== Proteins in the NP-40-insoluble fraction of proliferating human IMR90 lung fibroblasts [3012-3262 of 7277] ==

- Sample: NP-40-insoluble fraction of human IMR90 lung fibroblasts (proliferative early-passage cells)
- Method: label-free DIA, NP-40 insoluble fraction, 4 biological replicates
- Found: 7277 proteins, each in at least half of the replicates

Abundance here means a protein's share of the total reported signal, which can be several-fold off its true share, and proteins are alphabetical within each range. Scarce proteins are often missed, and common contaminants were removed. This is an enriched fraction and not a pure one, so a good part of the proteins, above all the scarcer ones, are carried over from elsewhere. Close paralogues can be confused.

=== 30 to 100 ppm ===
gene_name,accession,known_location
AATF,Q9NY61,nucleus and nucleolus
ACAD8,Q9UKU7,mitochondrion
ADD1,P35611,cytoplasm and cytoskeleton
ADPGK,Q9BRR6,secreted
AFG2B,Q9BVQ7,cytoplasm and cytoskeleton
AGFG1,P52594,nucleus and cytoplasmic vesicle
AGPAT3,Q9NRZ7,endoplasmic reticulum and nucleus
AKTIP,Q9H8T0,cytoplasm and cell membrane
ALDH4A1,P30038,mitochondrion
ALKBH5,Q6P6C2,nucleus
ANGPTL2,Q9UKU9,secreted
ANO10,Q9NW15,cell membrane
APLP2,Q06481,cell membrane and nucleus
AQR,O60306,nucleus and nucleoplasm
ARAF,P10398,
ARFGAP3,Q9NP61,cytoplasm and Golgi
ARL6IP4,Q66PJ3,nucleus and nucleolus
ARMC8,Q8IUR7,nucleus and cytoplasm
ASPSCR1,Q9BZE9,endomembrane system and endoplasmic reticulum
ATG3,Q9NT62,cytoplasm
ATP2B1,P20020,cell membrane and basolateral cell membrane
ATP5MJ,P56378,mitochondrion
ATP6V1C1,P21283,cytoplasmic vesicle and secretory vesicle
ATP9A,O75110,early endosome membrane and recycling endosome membrane
BABAM2,Q9NXR7,cytoplasm and nucleus
BAZ2A,Q9UIF9,nucleus and nucleolus
BCAM,P50895,cell membrane
BCCIP,Q9P287,nucleus and cytoplasm
BRD1,O95696,nucleus and chromosome
BUD13,Q9BRD0,nucleus
C18orf21,Q32NC0,
C8orf82,Q6P1X6,
CBX1,P83916,nucleus
CD82,P27701,cell membrane and cytoplasmic vesicle
CDC42BPB,Q9Y5S2,cytoplasm and cell membrane
CDCA8,Q53HL2,nucleus and nucleolus
CDIN1,Q9Y2V0,nucleus and cytoplasm
CENPM,Q9NSP4,nucleus and cytoplasm
CENPV,Q7Z7K6,chromosome and centromere
CHAF1B,Q13112,nucleus and cytoplasm
CKB,P12277,cytoplasm and cytosol
CLEC11A,Q9Y240,cytoplasm and secreted
CLP1,Q92989,nucleus
CMIP,Q8IY22,nucleus and cytoplasm
CNOT10,Q9H9A5,cytoplasm and nucleus
CNOT11,Q9UKZ1,cytoplasm and nucleus
CNOT6L,Q96LI5,cytoplasm and nucleus
COG3,Q96JB2,Golgi
COL5A2,P05997,secreted and extracellular space
COX15,Q7KZN9,mitochondrion
CPD,O75976,cell membrane
CSNK1G1,Q9HCP0,cytoplasm
CTSB,P07858,lysosome and melanosome
CYRIB,Q9NUQ9,membrane and mitochondrion
DBT,P11182,mitochondrion
DGCR2,P98153,membrane
DHX38,Q92620,nucleus
DOCK10,Q96BY6,nucleus and cytoplasm
DOP1B,Q9Y3R5,early endosome membrane and Golgi
DPP7,Q9UHL4,lysosome and cytoplasmic vesicle
DUS2,Q9NX74,cytoplasm and endoplasmic reticulum
EFHD2,Q96C19,membrane raft
EFS,O43281,
EHMT2,Q96KQ7,nucleus and chromosome
EIF4G3,A0A0U1RQK7,
ELP3,Q9H9T3,cytoplasm and nucleus
EML3,Q32P44,cytoplasm and cytoskeleton
ENO3,P13929,cytoplasm
EXOC6B,Q9Y2D4,
EXTL2,Q9UBQ6,endoplasmic reticulum and secreted
F2RL2,O00254,cell membrane
FAM114A1,Q8IWE2,cytoplasm
FAM98B,Q52LJ0,nucleus and cytoplasm
FAP,Q12884,cell surface and cell membrane
FMR1,Q06787,cytoplasm and cytoplasmic ribonucleoprotein granule
FRYL,O94915,
FZD6,O60353,membrane and cell membrane
GALNT5,Q7Z7M9,Golgi
GAN,Q9H2C0,cytoplasm and cytoskeleton
GBA1,P04062,lysosome
GBP1,P32455,cytoplasmic vesicle membrane and Golgi
GIT2,Q14161,
GNPNAT1,Q96EK6,Golgi and endosome membrane
GNPTAB,Q3T906,Golgi
GPT2,Q8TD30,
GRAMD1A,Q96CP6,endoplasmic reticulum and cell membrane
GRK2,P25098,cytoplasm and cell membrane
GSTM2,P28161,cytoplasm
GTPBP2,Q9BX10,
HCFC2,Q9Y5Z7,cytoplasm and nucleus
HDAC3,O15379,nucleus and chromosome
HECTD3,Q5T447,cytoplasm and perinuclear region
HMGB1,P09429,nucleus and chromosome
HSDL2,Q6YN16,peroxisome and mitochondrion
HTATSF1,O43719,nucleus and chromosome
IGFBP5,P24593,secreted and cytoplasm
INPP4A,Q96PE3,early endosome membrane and recycling endosome membrane
INTS7,Q9NVH2,nucleus and chromosome
ITGA1,P56199,membrane
ITPRID2,E9PHV5,
KIF20A,O95235,Golgi and cytoplasm
KLHL11,Q9NVR0,
KLHL12,Q53G59,cytoplasmic vesicle and copii-coated vesicle
KLHL20,Q9Y2M5,cytoplasm and perinuclear region
KLHL9,Q9P2J3,
LAMTOR5,O43504,lysosome and cytoplasm
LIN7C,Q9NUP9,cell membrane and basolateral cell membrane
LIPA,P38571,lysosome
LMCD1,Q9NZU5,cytoplasm and nucleus
LNPK,Q9C0E8,endoplasmic reticulum
LPCAT3,Q6P1A2,endoplasmic reticulum
LRP12,Q9Y561,membrane and coated pit
LRRC8C,Q8TDW0,cell membrane and endoplasmic reticulum
LTV1,Q96GA3,cytoplasm
LYPLAL1,Q5VWZ2,cytoplasm and cytosol
MAD1L1,Q9Y6D9,nucleus and chromosome
MAP1A,P78559,cytoplasm and cytoskeleton
MAP3K2,Q9Y2U5,cytoplasm and nucleus
MED17,Q9NVC6,nucleus
MEN1,O00255,nucleus
MESD,Q14696,endoplasmic reticulum
MMADHC,Q9H3L0,cytoplasm and mitochondrion
MRPL40,Q9NQ50,mitochondrion
MRPS10,P82664,mitochondrion
MRPS24,Q96EL2,mitochondrion
MRPS30,Q9NP92,mitochondrion
MTFR1L,Q9H019,mitochondrion
MTHFSD,Q2M296,
MTMR14,Q8NCE2,cytoplasm
MTMR4,Q9NYA4,early endosome membrane and recycling endosome membrane
MTOR,P42345,lysosome and endoplasmic reticulum
MTX1,Q13505,membrane and mitochondrion
NAA10,P41227,cytoplasm and nucleus
NAA40,Q86UY6,cytoplasm and nucleus
NADSYN1,Q6IA69,
NANP,Q8TBE9,
NBN,O60934,nucleus and chromosome
NDUFAF6,Q330K2,mitochondrion and cytoplasm
NFKBIB,Q15653,cytoplasm and nucleus
NKRF,O15226,nucleus and nucleolus
NME4,O00746,mitochondrion
NR3C1,P04150,cytoplasm and nucleus
NTM,Q9P121,cell membrane
NUF2,Q9BZD4,nucleus and chromosome
NUP42,O15504,nucleus and nuclear pore complex
OGFOD3,Q6PK18,membrane
PCYT1A,P49585,cytoplasm and cytosol
PDPK1,O15530,cytoplasm and nucleus
PDPR,Q8NCN5,mitochondrion
PHETA2,Q6ICB4,early endosome and recycling endosome
PIK3R4,Q99570,late endosome and cytoplasmic vesicle
PLAU,P00749,secreted
PLIN3,O60664,lipid droplet and endosome membrane
PLOD2,O00469,rough endoplasmic reticulum membrane
PMM1,Q92871,cytoplasm
POLD2,P49005,nucleus
POLR2G,P62487,nucleus
POP4,O95707,nucleus and nucleolus
PPOX,P50336,mitochondrion
PPP3CA,Q08209,cytoplasm and cell membrane
PPP3CC,P48454,mitochondrion
PRORP,O15091,mitochondrion
PSMD9,O00233,
PTGR3,Q8N4Q0,peroxisome
PWWP2B,Q6NUJ5,
QKI,Q96PU8,nucleus and cytoplasm
QTRT2,Q9H974,cytoplasm and mitochondrion
RAB12,A0A3B3ITT1,
RABGAP1,Q9Y3P9,cytoplasm and cytosol
RABL3,Q5HYI8,
RAF1,P04049,cytoplasm and cell membrane
RAPH1,Q70E73,cell membrane and cell projection
RBCK1,Q9BYM8,
RBFOX2,O43251,nucleus and cytoplasm
RBM19,Q9Y4C8,nucleus and nucleolus
RCN1,Q15293,endoplasmic reticulum
RFC1,P35251,nucleus
RIPK1,Q13546,cytoplasm and cell membrane
RNASEH2A,O75792,nucleus
RPS6KA4,O75676,nucleus
RRN3,Q9NYV6,nucleus and nucleolus
RRP15,Q9Y3B9,
SAC3D1,A6NKF1,cytoplasm and cytoskeleton
SACS,Q9NZJ4,cytoplasm
SBF1,O95248,cytoplasm and perinuclear region
SCAMP3,O14828,membrane
SCO1,O75880,mitochondrion
SDSL,Q96GA7,
SEC14L2,O76054,cytoplasm and nucleus
SEC22A,Q96IW7,endoplasmic reticulum
SEC24A,O95486,cytoplasmic vesicle and copii-coated vesicle membrane
SELENOH,Q8IZQ5,
SF3A1,Q15459,nucleus
SF3A3,Q12874,nucleus
SH3GLB2,Q9NR46,cytoplasm
SHPK,Q9UHJ6,cytoplasm
SHPRH,Q149N8,
SLC38A7,Q9NVC3,lysosome and cell projection
SLC7A11,Q9UPY5,cell membrane and cell projection
SMIM7,Q9BQ49,membrane
SNAP29,O95721,cytoplasm and Golgi
SNX14,Q9Y5W7,lysosome and late endosome membrane
SOCS3,O14543,
SPATS2,Q86XZ4,cytoplasm
SQLE,Q14534,microsome membrane and endoplasmic reticulum
SRRM1,Q8IYB3,nucleus
STAU2,Q9NUL3,cytoplasm and nucleus
SVIL,O95425,cell membrane and cytoplasm
TAP1,Q03518,endoplasmic reticulum
TBC1D10B,Q4KMP7,cytoplasm and cell membrane
TBC1D17,Q9HA65,cytoplasmic vesicle and autophagosome
TBC1D9B,Q66K14,membrane
TBPL1,P62380,cytoplasm and nucleus
TIMM17B,O60830,mitochondrion
TIMM29,Q9BSF4,mitochondrion
TIPRL,O75663,cytoplasm
TJP1,Q07157,cell membrane and cell junction
TM2D1,Q9BX74,membrane
TMEM185B,Q9H7F4,membrane
TMEM223,A0PJW6,mitochondrion
TMEM63A,O94886,lysosome and early endosome membrane
TMEM87B,Q96K49,Golgi
TOM1,O60784,cytoplasm and endosome membrane
TP53RK,Q96S44,cytoplasm and nucleus
TPM2,P07951,cytoplasm and cytoskeleton
TRAF2,Q12933,cytoplasm
TRAK2,O60296,cytoplasm and early endosome
TRAPPC6B,Q86SZ2,Golgi and endoplasmic reticulum
TRIM4,Q9C037,cytoplasm
TRMT2A,Q8IZ69,cytoplasm and cytosol
TRRAP,H0Y4W2,
TRUB1,Q8WWH5,nucleus and cytoplasm
TSC2,P49815,lysosome and cytoplasm
TSPYL1,Q9H0U9,nucleus and nucleolus
UBA7,P41226,cytoplasm and nucleus
UBAC2,Q8NBM4,endoplasmic reticulum
UBE2J1,Q9Y385,endoplasmic reticulum
UBE2Q1,Q7Z7E8,nucleus and cell projection
UBE4B,O95155,cytoplasm and nucleus
UBXN6,Q9BZV1,cytoplasm and cytosol
UTP23,Q9BRU9,nucleus and nucleolus
VPS28,Q9UK41,cell membrane and late endosome membrane
VPS45,Q9NRW7,Golgi and endosome membrane
VPS4B,O75351,late endosome membrane
VTI1A,Q96AJ9,cytoplasmic vesicle and Golgi
VWA8,A3KMH1,mitochondrion and peroxisome
WDR37,Q9Y2I8,cytoplasm and nucleus
XPNPEP1,Q9NQW7,cytoplasm and cytosol
YTHDC2,Q9H6S0,cytoplasm and perinuclear region
ZFYVE1,Q9HBF4,Golgi and endoplasmic reticulum
ZNF346,Q9UL40,nucleus and nucleolus